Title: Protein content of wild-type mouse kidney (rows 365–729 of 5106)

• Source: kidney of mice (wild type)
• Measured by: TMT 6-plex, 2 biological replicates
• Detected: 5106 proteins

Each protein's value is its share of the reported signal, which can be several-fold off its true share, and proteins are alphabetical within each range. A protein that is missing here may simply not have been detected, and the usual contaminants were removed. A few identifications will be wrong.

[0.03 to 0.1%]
Aadac (Arylacetamide deacetylase); Aars1 (Alanine--tRNA ligase, cytoplasmic); Abcg2 (Broad substrate specificity ATP-binding cassette transporter ABCG2); Acad11 (Acyl-CoA dehydrogenase family member 11); Acad9 (Complex I assembly factor ACAD9, mitochondrial); Ace2 (Angiotensin-converting enzyme 2); Acox2 (Peroxisomal acyl-coenzyme A oxidase 2); Acp6 (Lysophosphatidic acid phosphatase type 6); Acsf2 (Medium-chain acyl-CoA ligase ACSF2, mitochondrial); Acsm5 (Acyl-coenzyme A synthetase ACSM5, mitochondrial); Acss2 (Acetyl-coenzyme A synthetase, cytoplasmic); Actn1 (Alpha-actinin-1); Actr2 (Actin-related protein 2); Acyp1 (Acylphosphatase-1); Add1 (Alpha-adducin); Adhfe1 (Hydroxyacid-oxoacid transhydrogenase, mitochondrial); Adk (Adenosine kinase); Afg3l2 (Mitochondrial inner membrane m-AAA protease component AFG3L2); Agxt2 (Alanine--glyoxylate aminotransferase 2, mitochondrial); Ak2 (Adenylate kinase 2, mitochondrial); Ak3 (GTP:AMP phosphotransferase AK3, mitochondrial); Ak4 (Adenylate kinase 4, mitochondrial); Akr1c21 (Aldo-keto reductase family 1 member C21); Aldh3a2 (Aldehyde dehydrogenase family 3 member A2); Aldh5a1 (Succinate-semialdehyde dehydrogenase, mitochondrial); Amt (Aminomethyltransferase, mitochondrial); Anxa11 (Annexin A11); Anxa7 (Annexin A7); Ap1b1 (AP-1 complex subunit beta-1).
Ap1g1 (AP-1 complex subunit gamma-1); Ap2a1 (AP-2 complex subunit alpha-1); Ap2m1 (AP-2 complex subunit mu); Apmap (Adipocyte plasma membrane-associated protein); Arcn1 (Coatomer subunit delta); Arpc1a (Actin-related protein 2/3 complex subunit 1A); Arpc1b (Actin-related protein 2/3 complex subunit 1B); Arpc3 (Actin-related protein 2/3 complex subunit 3); As3mt (Arsenite methyltransferase); Aspa (Aspartoacylase); Atad3a (ATPase family AAA domain-containing protein 3A); Atic (Bifunctional purine biosynthesis protein ATIC); Atp2a2 (Sarcoplasmic/endoplasmic reticulum calcium ATPase 2); Atp5mf (ATP synthase F(0) complex subunit f, mitochondrial); Atp5mk (ATP synthase F(0) complex subunit k, mitochondrial); Atp5pf (ATP synthase peripheral stalk subunit F6, mitochondrial); Atp6v0a4 (V-type proton ATPase 116 kDa subunit a 4); Atp6v0d1 (V-type proton ATPase subunit d 1); Atp6v1d (V-type proton ATPase subunit D); Atp6v1e1 (V-type proton ATPase subunit E 1); Atp6v1h (V-type proton ATPase subunit H); Auh (Methylglutaconyl-CoA hydratase, mitochondrial); Bckdha (2-oxoisovalerate dehydrogenase subunit alpha, mitochondrial); Bdh1 (D-beta-hydroxybutyrate dehydrogenase, mitochondrial); Blvra (Biliverdin reductase A); Bzw1 (eIF5-mimic protein 2); C3 (Complement C3); Cap1 (Adenylyl cyclase-associated protein 1); Capn2 (Calpain-2 catalytic subunit).
Cct6a (T-complex protein 1 subunit zeta); Cda (Cytidine deaminase); Chchd3 (MICOS complex subunit Mic19); Cisd1 (CDGSH iron-sulfur domain-containing protein 1); Ckmt1 (Creatine kinase U-type, mitochondrial); Clic1 (Chloride intracellular channel protein 1); Clic4 (Chloride intracellular channel protein 4); Clint1 (Clathrin interactor 1); Cluh (Clustered mitochondria protein homolog); Cmbl (Carboxymethylenebutenolidase homolog); Cmpk1 (UMP-CMP kinase); Coa3 (Cytochrome c oxidase assembly factor 3 homolog, mitochondrial); Copb1 (Coatomer subunit beta); Copb2 (Coatomer subunit beta'); Cotl1 (Coactosin-like protein); Cox7a2 (Cytochrome c oxidase subunit 7A2, mitochondrial); Cryab (Alpha-crystallin B chain); Cryzl2 (Quinone oxidoreductase-like protein 2); Ctnna1 (Catenin alpha-1); Ctnnb1 (Catenin beta-1); Ctsa (Lysosomal protective protein); Ctsb (Cathepsin B); Ctsd (Cathepsin D); Cyb5a (Cytochrome b5); Cyb5r3 (NADH-cytochrome b5 reductase 3); Cyp2d26 (Cytochrome P450 2D26); Cyp2j5 (Cytochrome P450 2J5); Cyp4a14 (Cytochrome P450 4A14); Dao (D-amino-acid oxidase).
Dctn1 (Dynactin subunit 1); Dcxr (L-xylulose reductase); Ddost (Dolichyl-diphosphooligosaccharide--protein glycosyltransferase 48 kDa subunit); Ddt (D-dopachrome decarboxylase); Ddx5 (Probable ATP-dependent RNA helicase DDX5); Dhrs1 (Dehydrogenase/reductase SDR family member 1); Dhx15 (ATP-dependent RNA helicase DHX15); Dhx9 (ATP-dependent RNA helicase A); Dmgdh (Dimethylglycine dehydrogenase, mitochondrial); Dnpep (Aspartyl aminopeptidase); Dpep1 (Dipeptidase 1); Dpp4 (Dipeptidyl peptidase 4); Dpysl2 (Dihydropyrimidinase-related protein 2); Dync1li1 (Cytoplasmic dynein 1 light intermediate chain 1); Ech1 (Delta(3,5)-Delta(2,4)-dienoyl-CoA isomerase, mitochondrial); Eci1 (Enoyl-CoA delta isomerase 1, mitochondrial); Eef1b (Elongation factor 1-beta); Ehd1 (EH domain-containing protein 1); Ehd4 (EH domain-containing protein 4); Eif2s1 (Eukaryotic translation initiation factor 2 subunit 1); Eif2s2 (Eukaryotic translation initiation factor 2 subunit 2); Eif3b (Eukaryotic translation initiation factor 3 subunit B); Eif3c (Eukaryotic translation initiation factor 3 subunit C); Eif3e (Eukaryotic translation initiation factor 3 subunit E); Eif4a1 (Eukaryotic initiation factor 4A-I); Eif4a3 (Eukaryotic initiation factor 4A-III); Eif5a (Eukaryotic translation initiation factor 5A-1); Elob (Elongin-B); Entpd5 (Ectonucleoside triphosphate diphosphohydrolase 5).
Ephx1 (Epoxide hydrolase 1); Erlin2 (Erlin-2); Erp29 (Endoplasmic reticulum resident protein 29); Etf1 (Eukaryotic peptide chain release factor subunit 1); Fabp3 (Fatty acid-binding protein, heart); Fah (Fumarylacetoacetase); Fahd2a (Oxaloacetate tautomerase Fahd2a, mitochondrial); Farsb (Phenylalanine--tRNA ligase beta subunit); Fggy (FGGY carbohydrate kinase domain-containing protein); Fkbp4 (Peptidyl-prolyl cis-trans isomerase FKBP4); Fmo2 (Dimethylaniline monooxygenase [N-oxide-forming] 2); Fus (RNA-binding protein FUS); Galm (Galactose mutarotase); Gars1 (Glycine--tRNA ligase); Gclc (Glutamate--cysteine ligase catalytic subunit); Gcn1 (Stalled ribosome sensor GCN1); Gfm1 (Elongation factor G, mitochondrial); Gldc (Glycine dehydrogenase (decarboxylating), mitochondrial); Glg1 (Golgi apparatus protein 1); Glul (Glutamine synthetase); Gnpda1 (Glucosamine-6-phosphate deaminase 1); Gpd1l (Glycerol-3-phosphate dehydrogenase 1-like protein); Gpd2 (Glycerol-3-phosphate dehydrogenase, mitochondrial); Gpx3 (Glutathione peroxidase 3); Gpx4 (Phospholipid hydroperoxide glutathione peroxidase GPX4); Grpel1 (GrpE protein homolog 1, mitochondrial); Gsn (Gelsolin); Gsr (Glutathione reductase, mitochondrial); Gstk1 (Glutathione S-transferase kappa 1).
Gstm2 (Glutathione S-transferase Mu 2); Gsto1 (Glutathione S-transferase omega-1); Gstz1 (Maleylacetoacetate isomerase); H1-2 (Histone H1.2); H4c1 (Histone H4); H6pd (GDH/6PGL endoplasmic bifunctional protein); Haao (3-hydroxyanthranilate 3,4-dioxygenase); Hao2 (2-Hydroxyacid oxidase 2); Hars1 (Histidine--tRNA ligase, cytoplasmic); Hbb-b1 (Hemoglobin subunit beta-1); Hdgf (Hepatoma-derived growth factor); Hexb (Beta-hexosaminidase subunit beta); Hibadh (3-hydroxyisobutyrate dehydrogenase, mitochondrial); Hibch (3-hydroxyisobutyryl-CoA hydrolase, mitochondrial); Hint1 (Adenosine 5'-monophosphoramidase HINT1); Hmgb1 (High mobility group protein B1); Hmgcl (Hydroxymethylglutaryl-CoA lyase, mitochondrial); Hnrnpab (Heterogeneous nuclear ribonucleoprotein A/B); Hnrnpl (Heterogeneous nuclear ribonucleoprotein L); Hnrnpul2 (Heterogeneous nuclear ribonucleoprotein U-like protein 2); Hoga1 (4-hydroxy-2-oxoglutarate aldolase, mitochondrial); Hp1bp3 (Heterochromatin protein 1-binding protein 3); Hsd11b2 (11-beta-hydroxysteroid dehydrogenase type 2); Hsd17b11 (Estradiol 17-beta-dehydrogenase 11); Hsdl2 (Hydroxysteroid dehydrogenase-like protein 2); Hspa1a (Heat shock 70 kDa protein 1A); Hsph1 (Heat shock protein 105 kDa); Hykk (Hydroxylysine kinase); Iah1 (Isoamyl acetate-hydrolyzing esterase 1 homolog).
Iars1 (Isoleucine--tRNA ligase, cytoplasmic); Iars2 (Isoleucine--tRNA ligase, mitochondrial); Ide (Insulin-degrading enzyme); Ilk (Scaffold protein ILK); Iqgap2 (Ras GTPase-activating-like protein IQGAP2); Itga1 (Integrin alpha-1); Itgb1 (Integrin beta-1); Kars1 (Lysine--tRNA ligase); Khk (Ketohexokinase); Kif5b (Kinesin-1 heavy chain); Kpnb1 (Importin subunit beta-1); Krt18 (Keratin, type I cytoskeletal 18); Kyat3 (Kynurenine--oxoglutarate transaminase 3); Lactb (Serine beta-lactamase-like protein LACTB, mitochondrial); Lactb2 (Endoribonuclease LACTB2); Lamp2 (Lysosome-associated membrane glycoprotein 2); Lcp1 (Plastin-2); Lgmn (Legumain); Lman2 (Vesicular integral-membrane protein VIP36); Mars1 (Methionine--tRNA ligase, cytoplasmic); Micos13 (MICOS complex subunit MIC13); Mif (Macrophage migration inhibitory factor); Mpc2 (Mitochondrial pyruvate carrier 2); Mpp1 (55 kDa erythrocyte membrane protein); Mrpl11 (Large ribosomal subunit protein uL11m); Msra (Mitochondrial peptide methionine sulfoxide reductase); Myh11 (Myosin-11); Myl6 (Myosin light polypeptide 6); Mylk (Myosin light chain kinase, smooth muscle).
Myo7b (Unconventional myosin-VIIb); Nccrp1 (F-box only protein 50); Nceh1 (Neutral cholesterol ester hydrolase 1); Ndufa13 (NADH dehydrogenase [ubiquinone] 1 alpha subcomplex subunit 13); Ndufb10 (NADH dehydrogenase [ubiquinone] 1 beta subcomplex subunit 10); Ndufb5 (NADH dehydrogenase [ubiquinone] 1 beta subcomplex subunit 5, mitochondrial); Ndufb6 (NADH dehydrogenase [ubiquinone] 1 beta subcomplex subunit 6); Ndufb7 (NADH dehydrogenase [ubiquinone] 1 beta subcomplex subunit 7); Ndufc2 (NADH dehydrogenase [ubiquinone] 1 subunit C2); Ndufs3 (NADH dehydrogenase [ubiquinone] iron-sulfur protein 3, mitochondrial); Ndufs5 (NADH dehydrogenase [ubiquinone] iron-sulfur protein 5); Ndufs6 (NADH dehydrogenase [ubiquinone] iron-sulfur protein 6, mitochondrial); Ndufs8 (NADH dehydrogenase [ubiquinone] iron-sulfur protein 8, mitochondrial); Ndufv2 (NADH dehydrogenase [ubiquinone] flavoprotein 2, mitochondrial); Nipsnap2 (Protein NipSnap homolog 2); Nit2 (Omega-amidase NIT2); Nme2 (Nucleoside diphosphate kinase B); Nomo1 (BOS complex subunit NOMO1); Nono (Non-POU domain-containing octamer-binding protein); Npl (N-acetylneuraminate lyase); Npm1 (Nucleophosmin); Nqo1 (NAD(P)H dehydrogenase [quinone] 1); Nsf (Vesicle-fusing ATPase); Nucb1 (Nucleobindin-1); Nudt19 (Acyl-coenzyme A diphosphatase NUDT19); Numa1 (Nuclear mitotic apparatus protein 1); Ola1 (Obg-like ATPase 1); Oplah (5-oxoprolinase); Otub1 (Ubiquitin thioesterase OTUB1).
Pa2g4 (Proliferation-associated protein 2G4); Pacsin2 (Protein kinase C and casein kinase substrate in neurons protein 2); Pals2 (Protein PALS2); Pdia6 (Protein disulfide-isomerase A6); Pdxk (Pyridoxal kinase); Pebp1 (Phosphatidylethanolamine-binding protein 1); Pecr (Peroxisomal trans-2-enoyl-CoA reductase); Pepd (Xaa-Pro dipeptidase); Pfkl (ATP-dependent 6-phosphofructokinase, liver type); Pfn1 (Profilin-1); Pgam1 (Phosphoglycerate mutase 1); Pgls (6-phosphogluconolactonase); Picalm (Phosphatidylinositol-binding clathrin assembly protein); Pklr (Pyruvate kinase PKLR); Pls3 (Plastin-3); Pmm2 (Phosphomannomutase 2); Pnp (Purine nucleoside phosphorylase); Ppa1 (Inorganic pyrophosphatase); Ppp2r1a (Serine/threonine-protein phosphatase 2A 65 kDa regulatory subunit A alpha isoform); Prdx3 (Thioredoxin-dependent peroxide reductase, mitochondrial); Prep (Prolyl endopeptidase); Prkcsh (Glucosidase 2 subunit beta); Prodh (Proline dehydrogenase 1, mitochondrial); Prpf8 (Pre-mRNA-processing-splicing factor 8); Psap (Prosaposin); Psma1 (Proteasome subunit alpha type-1); Psma3 (Proteasome subunit alpha type-3); Psma4 (Proteasome subunit alpha type-4); Psmb5 (Proteasome subunit beta type-5).
Psmb7 (Proteasome subunit beta type-7); Psmc4 (26S proteasome regulatory subunit 6B); Psmd1 (26S proteasome non-ATPase regulatory subunit 1); Psmd11 (26S proteasome non-ATPase regulatory subunit 11); Psmd12 (26S proteasome non-ATPase regulatory subunit 12); Psmd13 (26S proteasome non-ATPase regulatory subunit 13); Psmd2 (26S proteasome non-ATPase regulatory subunit 2); Psmd3 (26S proteasome non-ATPase regulatory subunit 3); Psmd6 (26S proteasome non-ATPase regulatory subunit 6); Psme1 (Proteasome activator complex subunit 1); Ptges2 (Prostaglandin E synthase 2); Pura (Transcriptional activator protein Pur-alpha); Pygb (Glycogen phosphorylase, brain form); Pygl (Glycogen phosphorylase, liver form); Qars1 (Glutamine--tRNA ligase); Rab14 (Ras-related protein Rab-14); Rab7a (Ras-related protein Rab-7a); Ran (GTP-binding nuclear protein Ran); Rbbp9 (Serine hydrolase RBBP9); Retsat (All-trans-retinol 13,14-reductase); Rnaset2a (Ribonuclease T2-A); Rnh1 (Ribonuclease inhibitor); Rnpep (Aminopeptidase B); Rpl10a (Large ribosomal subunit protein uL1); Rpl13 (Large ribosomal subunit protein eL13); Rpl15 (Large ribosomal subunit protein eL15); Rpl17 (Large ribosomal subunit protein uL22); Rpl18 (Large ribosomal subunit protein eL18); Rpl23a (Large ribosomal subunit protein uL23).
Rpl24 (Large ribosomal subunit protein eL24); Rpl27 (Large ribosomal subunit protein eL27); Rpl30 (Large ribosomal subunit protein eL30); Rpl32 (Large ribosomal subunit protein eL32); Rpl5 (Large ribosomal subunit protein uL18); Rpl7a (Large ribosomal subunit protein eL8); Rpl8 (Large ribosomal subunit protein uL2); Rpl9 (Large ribosomal subunit protein uL6); Rpn2 (Dolichyl-diphosphooligosaccharide--protein glycosyltransferase subunit 2); Rps13 (Small ribosomal subunit protein uS15); Rps15a (Small ribosomal subunit protein uS8); Rps16 (Small ribosomal subunit protein uS9); Rps18 (Small ribosomal subunit protein uS13); Rps19 (Small ribosomal subunit protein eS19); Rps25 (Small ribosomal subunit protein eS25); Rps7 (Small ribosomal subunit protein eS7); Rps8 (Small ribosomal subunit protein eS8); Rpsa (Small ribosomal subunit protein uS2); Rrbp1 (Ribosome-binding protein 1); Rtcb (RNA-splicing ligase RtcB homolog); Sacm1l (Phosphatidylinositol-3-phosphatase SAC1); Samd9l (Sterile alpha motif domain-containing protein 9-like); Samm50 (Sorting and assembly machinery component 50 homolog); Scin (Scinderin); Sdhd (Succinate dehydrogenase [ubiquinone] cytochrome b small subunit, mitochondrial); Sec31a (Protein transport protein Sec31A); Selenbp1 (Methanethiol oxidase); Sephs2 (Selenide, water dikinase 2); Septin2 (Septin-2).
Septin7 (Septin-7); Serpinb6 (Serpin B6); Serpinh1 (Serpin H1); Set (Protein SET); Sf3b3 (Splicing factor 3B subunit 3); Sfpq (Splicing factor, proline- and glutamine-rich); Slc12a3 (Solute carrier family 12 member 3); Slc22a8 (Organic anion transporter 3); Slc3a1 (Amino acid transporter heavy chain SLC3A1); Snrnp200 (U5 small nuclear ribonucleoprotein 200 kDa helicase); Snx1 (Sorting nexin-1); Snx2 (Sorting nexin-2); Snx5 (Sorting nexin-5); Snx6 (Sorting nexin-6); Spr (Sepiapterin reductase); Sqor (Sulfide:quinone oxidoreductase, mitochondrial); Sri (Sorcin); Suox (Sulfite oxidase, mitochondrial); Syncrip (Heterogeneous nuclear ribonucleoprotein Q); Tagln (Transgelin); Tfam (Transcription factor A, mitochondrial); Tgm2 (Protein-glutamine gamma-glutamyltransferase 2); Tln2 (Talin-2); Tpm3 (Tropomyosin alpha-3 chain); Tpm4 (Tropomyosin alpha-4 chain); Tpp1 (Tripeptidyl-peptidase 1); Tpr (Nucleoprotein TPR); Ube2n (Ubiquitin-conjugating enzyme E2 N); Ugdh (UDP-glucose 6-dehydrogenase).
Uggt1 (UDP-glucose:glycoprotein glucosyltransferase 1); Ugt1a7 (UDP-glucuronosyltransferase 1A7); Ugt3a2 (UDP-glucuronosyltransferase 3A2); Umod (Uromodulin); Uqcrfs1 (Cytochrome b-c1 complex subunit Rieske, mitochondrial); Uqcrh (Cytochrome b-c1 complex subunit 6, mitochondrial); Uso1 (General vesicular transport factor p115); Usp5 (Ubiquitin carboxyl-terminal hydrolase 5); Usp9x (Ubiquitin carboxyl-terminal hydrolase 9X); Vars1 (Valine--tRNA ligase); Vdac3 (Non-selective voltage-gated ion channel VDAC3); Vps29 (Vacuolar protein sorting-associated protein 29); Vps35 (Vacuolar protein sorting-associated protein 35); Vwa5a (von Willebrand factor A domain-containing protein 5A); Xpnpep2 (Xaa-Pro aminopeptidase 2); Yars1 (Tyrosine--tRNA ligase, cytoplasmic); Ywhaq (14-3-3 protein theta).